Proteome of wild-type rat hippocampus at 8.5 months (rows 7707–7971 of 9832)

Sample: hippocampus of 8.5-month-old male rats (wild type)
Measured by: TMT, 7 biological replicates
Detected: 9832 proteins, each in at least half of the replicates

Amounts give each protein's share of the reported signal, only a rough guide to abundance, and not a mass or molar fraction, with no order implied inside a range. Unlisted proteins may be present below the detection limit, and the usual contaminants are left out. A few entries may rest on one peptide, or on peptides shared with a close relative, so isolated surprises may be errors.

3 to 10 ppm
Acyl-coenzyme A thioesterase 1 (Acot1) [O88267]; Anillin (Anln) [D4A0V6]; AP-4 complex subunit mu-1 (Ap4m1) [Q2PWT8]; Arl16 [M0R4K4]; Ankyrin repeat and SOCS box-containing 3 (Asb3) [D3ZJN4]; Ankyrin repeat and SOCS box-containing 6 (Asb6) [Q6AYC9]; Potassium-transporting ATPase alpha chain 1 (Atp4a) [P09626]; Biotinidase (Btd) [A0A140TAI2]; Similar to human chromosome 3 open reading frame 33 (C2h3orf33) [F7F0A6]; Voltage-dependent L-type calcium channel subunit alpha (Cacna1s) [M0RCE9]; Ccdc28b protein (Ccdc28b) [B4F770]; Coiled-coil domain-containing protein 89 (Ccdc89) [B2RZ86]; Ccng2 [B5DFJ6]; Cyclin-K (Ccnk) [A1L1L5]; Coiled-coil serine-rich protein 2 (Ccser2) [D4A4E5]; T-cell surface glycoprotein CD4 (Cd4) [P05540]; Centrosomal protein of 78 kDa (Cep78) [F1LP29]; Protein Churchill (Churc1) [B5DER2]; Lipid transferase CIDEC (Cidec) [Q5XI33].
Chloride intracellular channel protein 5 (Clic5) [Q9EPT8]; Cytochrome c oxidase assembly protein COX16 homolog, mitochondrial (Cox16) [D3Z8B0]; Disabled homolog 2 (Dab2) [F1LMP9]; Probable ATP-dependent RNA helicase DDX27 (Ddx27) [B1H269]; RNA helicase (Ddx28) [D4A7Q5]; Probable ATP-dependent RNA helicase DDX52 (Ddx52) [Q99PT0]; Dusp14l1 [M0R3K8]; Exocyst complex component 3-like 2 (Exoc3l2) [D4A3V7]; Exosome complex component RRP41 (Exosc4) [D4A4Y0]; Exostosin-like 2 (Extl2) [B1WC59]; FHF complex subunit HOOK interacting protein 2B (Fhip2b) [B5DEJ2]; FYN-binding protein 1 (Fyb1) [D3ZIE4]; Gfo/Idh/MocA-like oxidoreductase domain containing 2 (Gfod2) [B1WBV3]; Golgi transport 1A (Golt1a) [D3ZFB0]; G-protein coupled receptor 161 (Gpr161) [F1M5Q2]; Intraflagellar transport 52 (Ift52) [D4A5T7]; Insulin-like growth factor-binding protein 2 (Igfbp2) [P12843]; Galectin-7 (Lgals7) [P97590]; LOC108348233 [G3V8N4].
Lpin1 [A0A0G2JW03]; Lrrc75a [F1LUK1]; non-specific serine/threonine protein kinase (Map4k4) [F1M754]; RING-type E3 ubiquitin transferase (Mid2) [A0A0G2JWJ3]; Maestro heat-like repeat family member 8 (Mroh8) [D3ZA82]; Neurobeachin-like 1 (Nbeal1) [F1M6V0]; Neutrophil cytosol factor 4 (Ncf4) [B2RZ98]; NEDD1 gamma-tubulin ring complex targeting factor (Nedd1) [D3ZAH3]; Nipsnap homolog 3A (C. elegans) (Nipsnap3b) [Q5M949]; 5'-nucleotidase domain-containing protein 2 (Nt5dc2) [Q6Q0N3]; Orc5 [Q5M7U2]; PDZ and LIM domain protein 2 (Pdlim2) [Q6AYD6]; Pleckstrin homology-like domain, family A, member 1 (Phlda1) [F1LNT5]; Pleckstrin homology-like domain family A member 3 (Phlda3) [Q5PQT7]; Protein PIGBOS1 (Pigbos1) [C0HLN0]; Tissue-type plasminogen activator (Plat) [P19637]; DNA-directed RNA polymerase III subunit RPC6 (Polr3f) [D3ZQ56]; Vitamin K-dependent protein S (Pros1) [M0R5R0]; Pre-mRNA-splicing factor 18 (Prpf18) [Q9JKB8].
Pyridine nucleotide-disulphide oxidoreductase domain 1 (Pyroxd1) [F1LR31]; RING-type E3 ubiquitin transferase (Rffl) [A0A096MJC6]; Regulator of cell cycle RGCC (Rgcc) [Q9Z2P4]; Receptor-interacting serine/threonine-protein kinase 3 (Ripk3) [Q9Z2P5]; Signal peptide, CUB and EGF-like domain-containing protein 1 (Scube1) [F1M987]; Serpin family F member 2 (Serpinf2) [F7FHF3]; Epsilon-sarcoglycan (Sgce) [Q6YAT4]; SAGA-associated factor 29 (Sgf29) [P0C606]; Slc26a7 [A0A0G2K9E4]; Small integral membrane protein 14 (Smim14) [Q498C7]; Small nuclear ribonucleoprotein U11/U12 subunit 48 (Snrnp48) [D3ZJA5]; Mitochondria-eating protein (Spata18) [Q6AYL6]; Succinyl-CoA:glutarate CoA-transferase (Sugct) [Q68FU4]; Sushi domain containing 5 (Susd5) [D3ZSC1]; Thrombospondin type 1 domain containing 7B (Thsd7b) [F1LPD7]; Transmembrane protein 25 (Tmem25) [D3Z9V8]; Tspoap1 [F1LPI6]; Tyrosine-protein kinase (Tyk2) [D3ZD03]; UTP14A small subunit processome component (Utp14a) [D3ZZY2].
UTP18 small subunit processome component (Utp18) [D3ZNH2]; Protein UXT (Uxt) [Q63ZY7]; G-protein coupled receptors family 3 profile domain-containing protein (Vom2r61) [F1M7J3]; Vacuolar protein sorting-associated protein 72 homolog (Vps72) [B1WC45]; V-set and transmembrane domain-containing protein 2B (Vstm2b) [D4A3Q0]; Protein Wnt (Wnt7b) [A0A0G2K3B7]; Zinc finger protein 280D (Zfp280d) [F1M0V0]; Zinc finger protein 771 (Zfp771) [F1M1R7].

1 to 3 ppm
Abca9 [A0A0G2K3S4]; Acot3 [A0A0G2K4M8]; Adcy4 [P26770]; Adgrl4 [Q9ESC1]; Ag2 [A8IHN8]; Ak6 [Q5EB68]; Amotl2 [G3V735]; Anapc16 [D3ZDN9]; Ankrd52 [D4ACT4]; Antxr1 [Q0PMD2]; Ap4s1 [F1M5X2]; Ap5b1 [D3ZVB0]; Ap5s1 [A0A0G2K3F6]; Apbb2 [F1LZU7]; Arhgap4 [A0A0G2JVF0]; Armcx6 [Q66HF0]; B3galt6 [D3ZQC1]; Bacc1 [B0BNM4]; Baiap3 [F1LVS1]; Brd9 [D4ACF5]; Bysl [Q80WL2]; Ca8 [Q5PPN4]; Caap1 [G3V6Y7]; Catip [D4A843]; Ccdc39 [D3Z8K2]; Cd200l1 [A0A0G2JVP3]; Cenph [F1M389]; Cerk [D3Z9Y3]; Chpf2 [D4ADR5]; Chst2 [M0R868].
Cntn6 [F1LRK7]; Cspp1 [F1LPI1]; Dchs1 [D4ACX8]; Ddx25 [Q68G14]; Dffa [A0A0G2JY18]; Dixdc1 [Q2VUH7]; Dlgap2 [F1LSL6]; Dnase1l1 [Q2QDE7]; Dsp [F1LMV6]; Dtnbp1 [Q5M834]; Dynlt1 [Q9Z336]; Dyrk1b [D4ACC4]; Efcab14 [D3ZTM7]; Ehmt2 [A0A0G2K8H1]; Emc6 [D4ABX9]; Eml3 [D4A4R1]; F12 [D3ZTE0]; Faap100 [D3ZX03]; Fam168a [D3ZHW1]; Fcho1 [D3ZIM5]; Fcrl2 [F1M652]; Ferd3l [D4A114]; Fgd6 [A0A0G2K7L6]; Fzd3 [M0RCN5]; Galnt14 [Q6AYA4]; Gas2 [G3V857]; Gbp5 [F1M9F6]; Glt1d1 [D3ZUX2]; Gnat3 [P29348]; Grp [P24393].
Gsg1l [D3ZK93]; Gtf3c6 [B0K037]; Hapln3 [Q5R1X6]; Hectd2 [A0A0G2JYF3]; Hopx [Q78ZR5]; Ids [F1LLW8]; Igsf3 [A0A0G2K7L2]; Ints10 [A0A0G2KA04]; Ip6k2 [Q9R0U1]; Iqce [D4ADQ3]; Irx3 [D3ZNE0]; Isy1 [Q6AYB3]; Kdm3b [M0RDF1]; Kif13a [D3ZM20]; Kifc3 [A1A5P4]; Klhdc8b [Q5XIA9]; Klhl12 [A0A140TA97]; Klhl42 [D4A9Z3]; Klkb1 [P14272]; Lbr [O08984]; Lmo1 [D4A8W2]; LOC103694506 [M0R3Q5]; Lrrc1 [G3V6R4]; Lsm11 [B0BNI4]; Ly86 [D3ZAS0]; Mastl [D4A355]; Med1 [D3ZRN2]; Med18 [M0R976]; Med27 [B2RZ56]; Mgat5 [Q08834].
Mitd1 [Q5I0J5]; Mme [A0A0H2UHX5]; Moap1 [Q5BJV6]; Mob3c [D3ZP72]; Mustn1 [Q80XX4]; N4bp3 [Q3LUD3]; Naa80 [A0A0G2JV35]; Naf1 [F1LMR4]; Nbn [Q9JIL9]; Ncf2 [A7E3N2]; Nelfcd [M0RAI9]; Nfic [O70188]; Nicn1 [Q3T1K9]; Nlrp5 [D3ZDM5]; Nob1 [Q6VEU1]; Nop2 [D4ACW1]; Olr906 [D3ZXS3]; Pcmtd2 [D3ZY20]; Pde3a [Q62865]; Pdgfrb [Q05030]; Pdzrn3 [A0A0G2K4K7]; Pglyrp4 [D4AEA3]; Phactr2 [P62025]; Pigx [Q60GF7]; Pik3cd [D4A5Q1]; Plekhh3 [Q3B7L1]; Pnpla2 [P0C548]; Pold3 [F6T1W7]; Polr3e [D3ZP45]; Pom121l2 [D3ZGH9].
Pomp [A5HKJ3]; Ppan [Q5FVQ2]; Prss2l1 [W4VSR6]; Psen1 [P97887]; Pskh1 [A0A0G2K3Z0]; Pus10 [A0A0G2K0U8]; Pus7 [D4ADZ9]; Pusl1 [A0A0G2K730]; Pvr [Q5U334]; Rab38 [Q63483]; Radil [D4A1Z8]; Ranbp17 [D3ZYN8]; Rarres2 [Q5BK77]; Rbm3 [G3V6P6]; Rcor1 [F1LXS5]; Ret [G3V9H8]; Ric3 [B0B1T9]; Rnf115 [D3ZB96]; Rnf5 [Q5M807]; Rorc [A0A0G2QC01]; Rps11l1 [D3ZYK5]; Rtn2 [Q6WN19]; Sap130 [D3ZLP9]; Scara3 [D3ZPA7]; Selenoi [A0A0G2JUD4]; Selplg [F6T9E7]; SLC16A2 [Q8K1P8]; Slc17a8 [Q7TSF2]; Slc18a2 [Q01827]; Slc25a35 [B0BNI6].
Slc30a5 [D3ZY54]; Slc35e1 [F1LSM2]; Slc39a13 [Q2M1K6]; Smox [B1H229]; Sowahc [M0R7U6]; Sp1 [Q01714]; Sp3 [A0A0G2K5M1]; Spidr [A0A0G2K1R3]; Spout1 [A0A0G2QC59]; St7 [A0A0G2JTJ1]; Stxbp4 [A0A1B0GWP6]; Tbc1d16 [M0R716]; Telo2 [D3ZQ30]; Tfap4 [D3ZJT6]; Tfeb [F7F5J1]; Thoc7 [A0A0G2JWV8]; Tm9sf1 [Q66HF2]; Tmem87b [D4A7B6]; Traf3ip1 [Q5XIN3]; Trip6 [B1WC42]; Trpc1 [Q9QX01]; Trpm7 [Q925B3]; Twnk [D3ZA68]; Ubald1 [Q6AXN0]; Ube2s [B5DFI8]; Vopp1 [B5DEK8]; Wbp4 [Q5HZF2]; Wnt2 [Q2IBD1]; Xaf1 [D3ZPQ3]; Zcrb1 [Q499V6].
Zfp385a [A0A0G2K3Y0].